CLDN4 – Claudin in Canis lupus [E2RNC2]

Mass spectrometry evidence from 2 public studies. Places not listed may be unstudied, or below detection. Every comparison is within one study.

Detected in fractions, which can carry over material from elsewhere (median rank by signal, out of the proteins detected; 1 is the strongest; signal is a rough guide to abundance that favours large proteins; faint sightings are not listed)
- proximal colon, mucus; #340 of 3200 (1 study)
- distal colon, mucus; #400 of 3600 (1 study)

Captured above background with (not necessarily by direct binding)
- Pals1-APEX2-EGFP (0 min) vs NES-APEX2 control [streptavidin pull-downs of APEX2 proximity-labelled proteins from MDCK-II cells]: 2.6× (n=4)